## Gimap1 (GTPase IMAP family member 1) in Mus musculus

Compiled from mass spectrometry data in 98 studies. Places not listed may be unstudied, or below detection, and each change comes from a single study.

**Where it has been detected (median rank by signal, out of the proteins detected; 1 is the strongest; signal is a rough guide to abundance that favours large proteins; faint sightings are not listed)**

• naive CD4+ T cells — no. 630 of 3500 (4 studies, 250 to 1100)
• kidney glomerulus — no. 1100 of 8800 (1 study)
• spleen B cells — no. 1000 of 5900 (2 studies, 920 to 1100)
• marginal zone B cells — no. 960 of 4900 (1 study)
• splenic marginal zone B cells — no. 970 of 4900 (1 study)
• glomerular endothelial cells — no. 980 of 4000 (1 study)
• activated CD4+ T cells — no. 1100 of 4600 (2 studies)
• naive CD8+ T cells — no. 1100 of 4700 (2 studies, 770 to 1400)
• activated B cells — no. 1600 of 7800 (2 studies, 1300 to 2000)
• T cells — no. 1800 of 6100 (3 studies, 1100 to 2300)
• glomerulus — no. 1900 of 6300 (3 studies, 1700 to 2200)
• CD4+ T cells — no. 2000 of 6600 (8 studies, middle half 1400 to 2400)
• natural killer cells — no. 1600 of 4600 (2 studies, 1500 to 1800)
• induced regulatory T cells — no. 1500 of 3800 (1 study)
• CD8+ T cells — no. 2100 of 6600 (13 studies, middle half 1500 to 3200)
• splenic CD4+ T cells — no. 1100 of 1700 (1 study)
• peritoneal exudate cells — no. 1800 of 4700 (1 study)
• blood basophils — no. 1600 of 3700 (1 study)
• activated splenocytes — no. 1900 of 5000 (1 study)
• glomeruli — no. 2800 of 9700 (1 study)
• B cells — no. 2200 of 6000 (3 studies, 880 to 2900)
• γδT17 cells — no. 2200 of 6100 (1 study)
• spleen — no. 2400 of 6100 (9 studies, middle half 1400 to 3900)
• thymus — no. 2900 of 7800 (3 studies, 2100 to 3100)
• liver endothelial cells — no. 2100 of 4100 (1 study)
• T-cell blasts — no. 2200 of 4100 (1 study)
• microglia — no. 2900 of 7200 (4 studies, 1500 to 4400)
• cytotoxic T cells — no. 2800 of 6600 (5 studies, 2400 to 3400)
• liver sinusoidal endothelial cells — no. 2900 of 6500 (1 study)
• peritoneal mast cells — no. 2600 of 4700 (1 study)
• Th2 cells — no. 3200 of 7200 (2 studies, 2300 to 4200)
• bEnd.3 cells — no. 2900 of 5300 (2 studies, 2500 to 3300)
• lymph node T cells — no. 3500 of 7000 (1 study)
• lung — no. 3900 of 8400 (5 studies, 2400 to 4900)
• Hoxb8 progenitor cells — no. 3000 of 4800 (1 study)
• bone marrow pro/pre-B cells — no. 2900 of 4200 (1 study)
• spinal cord macrophages — no. 4100 of 8400 (1 study)
• brain endothelial cells — no. 3300 of 5500 (3 studies, 1400 to 3400)
• Ba/F3 cells — no. 3400 of 5700 (1 study)
• Th17 cells — no. 3600 of 6000 (1 study)
• blood myeloid cells — no. 3800 of 6000 (1 study)
• subcutaneous adipose tissue — no. 5300 of 8700 (1 study)
• blood progenitor cells — no. 5200 of 8300 (1 study)
• visceral adipose tissue — no. 5400 of 8700 (1 study)
• brown adipose tissue — no. 5200 of 7900 (1 study)
• colon — no. 6000 of 8800 (1 study)

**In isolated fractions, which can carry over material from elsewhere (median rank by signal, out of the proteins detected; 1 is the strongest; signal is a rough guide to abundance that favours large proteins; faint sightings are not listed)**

• spleen, integral membranes — no. 660 of 2200 (1 study)
• brain microvessels, microvascular fragments — no. 1500 of 9100 (1 study)

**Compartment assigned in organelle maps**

• plasma membrane (UniProt gives endoplasmic reticulum and Golgi) — liver

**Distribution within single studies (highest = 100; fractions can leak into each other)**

• glomerular endothelial cells 100
• spleen 100, thymus 32

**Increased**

• splenic follicular B cells from mice, sorted and activated in culture with anti-IgM and IL-4 for 24 h; Myc knockout vs control: 1.7-fold (n=3)
• mouse Ba/F3 cells expressing FLT3-ITD with the insertion in the juxtamembrane domain; quizartinib (24 h) vs untreated: 1.7-fold (n=4)
• membrane fraction of bone marrow cells from INR leukemic mice co-cultured with bone marrow endothelial cells; Compound 27 Elovl1 inhibitor (7 days) vs vehicle: 3.3-fold (n=3)
• sorted CD45-intermediate B220-intermediate IgM-negative pro- and pre-B cell precursors from bone marrow of mice; leukemia with heterozygous mutant IL7R vs control pro/pre-B cells: 1.8-fold (n=3)
• in vitro activated cytotoxic T lymphocytes from mouse, maintained in IL-2; Usp30 knockout vs wild type, IL-2 maintained: 1.5-fold (n=4)
• kidney of mice with hepatocyte-specific Uox deletion and control mice; liver-specific Uox knockout vs control: 1.6-fold (n=6)
• spleen of C57BL/6J mice; 4 weeks vs 1 week of age: 3-fold (n=10)

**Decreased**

• primary B cells from mouse lymph nodes, activated in culture; LPS + IL-4 stimulation vs naive: 2-fold (n=3)
• primary B cells from mouse lymph nodes; activated vs naive: 2.3-fold (n=3)
• CD19+ B cells sorted from lymph nodes of adult C57BL/6 mice; LPS and IL-4 (24 h) vs naive: 2.1-fold (n=3)
• B cells purified from lymph nodes of adult C57BL/6 mice; anti-CD40 (40 h) vs naive: 1.9-fold (n=3)
• B cells purified from lymph nodes of adult C57BL/6 mice; anti-CD40 + IL-4 (40 h) vs naive: 2.5-fold (n=3)
• B cells purified from lymph nodes of adult C57BL/6 mice; anti-IgM (40 h) vs naive: 4.2-fold (n=3)
• B cells purified from lymph nodes of adult C57BL/6 mice; anti-IgM + anti-CD40 (40 h) vs naive: 4.9-fold (n=3); this study has 2 more such comparisons
• CD8+ T cells from wild-type mice; CD3/CD28 stimulation for 48 h vs not stimulated, Foxk1 knockout: 3-fold (n=4)
• Lin-negative leukemia stem cells sorted from spleens of leukemic mice; Slc6a6 (TauT) knockout vs wild type: 1.9-fold (n=5)
• CD11b-positive microglia isolated from cerebrum of mice; APP NL-G-F knock-in vs wild type, 12 months old: 4.1-fold (n=3)
• naive CD4+ T cells purified from spleens of mice; 24 h activation with anti-CD3/CD28 vs resting, young mice: 1.6-fold (n=3)
• flow-sorted splenic CD4+ T cells from Plasmodium chabaudi-infected mice at day 6 of infection; activated (CD11a-positive) vs control (CD11a-negative) CD4+ T cells, in wild-type mice: 1.8-fold (n=3)
• flow-sorted splenic CD4+ T cells from Plasmodium chabaudi-infected mice at day 6 of infection; activated (CD11a-positive) vs control (CD11a-negative) CD4+ T cells, in P2rx7 knockout mice: 2.6-fold (n=3)

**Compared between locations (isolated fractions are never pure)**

• Mus musculus; brain capillary fraction vs whole brain lysate: quantified only in brain capillaries (n=4)
• Mus musculus nuclear extract; lung vs liver, ZT10: quantified only in Lung ZT10 (n=3)
• Mus musculus; mesangial cells vs endothelial cells: quantified only in endothelial (n=5)
• Mus musculus; podocytes vs endothelial cells: quantified only in endothelial (n=5)
• Mus musculus T-cell blasts; exosomes vs parental cell lysate: 8.2-fold higher (n=3)
• Mus musculus T-cell blasts; TIS vs parental cell lysate: 8.5-fold higher (n=3)
• Mus musculus; thymus vs spleen: 3-fold lower (n=3)